**Escherichia coli ATP-dependent protease subunit HslV (hslV)**

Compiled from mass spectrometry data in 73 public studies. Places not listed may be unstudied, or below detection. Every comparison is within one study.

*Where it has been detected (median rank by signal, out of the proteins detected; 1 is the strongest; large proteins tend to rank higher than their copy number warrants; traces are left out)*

cultured cells (Escherichia coli with Escherichia phage hildybeyeler)  no. 320 of 2400 (1 study)
cultured cells (Escherichia coli with Escherichia virus T7)  no. 380 of 2700 (1 study)
cultured cells (Escherichia coli with Piromyces finnis)  no. 370 of 1600 (1 study)
cultured cells  no. 520 of 1700 (63 studies, middle half 400 to 690)
biofilm  no. 690 of 2100 (2 studies, 470 to 920)
cultured cells (Escherichia coli with Eggerthella lenta)  no. 600 of 1300 (1 study)
adhered cells  no. 580 of 950 (1 study)

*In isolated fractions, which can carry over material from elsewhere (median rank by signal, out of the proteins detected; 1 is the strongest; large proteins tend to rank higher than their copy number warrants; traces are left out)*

cultured cells, soluble high molecular weight fraction  no. 210 of 1800 (1 study)
cultured cells, 50S ribosomal subunits  no. 120 of 560 (1 study)
cultured cells, soluble fraction  no. 460 of 2100 (1 study)
cultured cells, insoluble fraction  no. 560 of 2000 (2 studies, 540 to 580)

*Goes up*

dnaKJ deletion vs wild type — Escherichia coli MG1655 cells grown in LB — 8.3x (n=2)
dnaKJ and lon deletion vs wild type — Escherichia coli MG1655 cells grown in LB — 9.4x (n=2)
editing-deficient IleRS vs wild-type IleRS, both with clpB deletion and valine added — Escherichia coli K-12 cells — 4.8x (n=4)
editing-deficient IleRS vs wild-type IleRS, both with clpB deletion and norvaline added — Escherichia coli K-12 cells — 3.7x (n=4)
valine added vs no addition, editing-deficient IleRS with clpB deletion — Escherichia coli K-12 cells — 3.9x (n=4)
norvaline added vs no addition, editing-deficient IleRS with clpB deletion — Escherichia coli K-12 cells — 3.3x (n=4); this study has 2 more such comparisons
periplasmic hGH production (OmpA signal peptide) vs empty vector — Escherichia coli W3110 Δrha cells carrying a rhamnose-inducible expression vector, grown in LB — 1.8x (n=3)
periplasmic hGH production (PhoA signal peptide) vs empty vector — Escherichia coli W3110 Δrha cells carrying a rhamnose-inducible expression vector, grown in LB — 2.8x (n=3)
early stationary phase vs exponential phase — Escherichia coli K-12 DH5α cells grown in M9LB medium — 1.4x (n=3)
early stationary phase vs exponential phase — OOPS interphase (protein-RNA adducts) from UV-cross-linked Escherichia coli K-12 DH5α cells grown in M9LB medium — 1.8x (n=3)
nitroxoline-resistant mutant M1 vs wild type — Escherichia coli ATCC 25922 grown to early stationary phase in Mueller-Hinton broth — 1.5x (n=4)
lon E240K suppressor vs rnpA49 parent, both at 30 C — Escherichia coli K-12 MG1655 cultures — 1.4x (n=2)
lon E240K suppressor vs rnpA49 parent, both at 40 C — Escherichia coli K-12 MG1655 cultures — 1.5x (n=2)
5x rnpA49 amplification vs rnpA49 parent, both at 30 C — Escherichia coli K-12 MG1655 cultures — 1.3x (n=2)
0.05 mM IPTG vs no IPTG, phaB plasmid — engineered E. coli strain MX203 cultures — 1.6x (n=3)
0.5 mM IPTG vs no IPTG, phaB plasmid — engineered E. coli strain MX203 cultures — 1.9x (n=3)
EPEC-0 infection (2 h) vs uninfected — human SNU-C5 colorectal cancer cells — 7.7x (n=2)
EPEC-1 infection (2 h) vs uninfected — human SNU-C5 colorectal cancer cells — 39x (n=2)
EPEC-2 infection (2 h) vs uninfected — human SNU-C5 colorectal cancer cells — 29x (n=2)
EPEC-1 TirAA infection (2 h) vs uninfected — human SNU-C5 colorectal cancer cells — 46x (n=2)

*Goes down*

aerobic vs anaerobic growth, wild type — Escherichia coli K-12 MG1655 cells grown in MOPS glucose minimal medium — 1.7x (n=3)
0.95 mM glyphosate from start (chronic) vs vehicle control — Escherichia coli K-12 MG1655 cultures in minimal medium — 2.2x (n=3)
K4M-derived strains (cnFDH) vs K4e parent (psFDH), during mevalonate production — formatotrophic engineered Escherichia coli strains carrying a mevalonate pathway plasmid, grown on formate and glucose — 2x (n=4)
K4M* strain vs K4e parental strain, during mevalonate production — engineered formatotrophic Escherichia coli K4 strains carrying the mevalonate pathway plasmid — 1.8x (n=4)
evolved K4Me1 vs K4e parental strain, during mevalonate production — engineered formatotrophic Escherichia coli K4 strains carrying the mevalonate pathway plasmid — 2.4x (n=4)
evolved K4Me2 vs K4e parental strain, during mevalonate production — engineered formatotrophic Escherichia coli K4 strains carrying the mevalonate pathway plasmid — 2x (n=4)
K4M* strain vs K4e parental strain — engineered formatotrophic Escherichia coli K4 strains — 1.7x (n=3); this study has 2 more such comparisons
strain LY177 vs strain BW25113, both in glucose — Escherichia coli cells grown in M9 minimal medium — 1.6x (n=3)

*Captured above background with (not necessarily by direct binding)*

PL10 probe enrichment vs DMSO — probe-labelled proteins enriched from live Escherichia coli K12 ΔpdxJ cells — 5.9x (n=3)

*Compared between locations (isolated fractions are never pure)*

outer membrane vesicles vs parent whole bacteria — Escherichia coli cultured cells — 4.2x lower (n=3)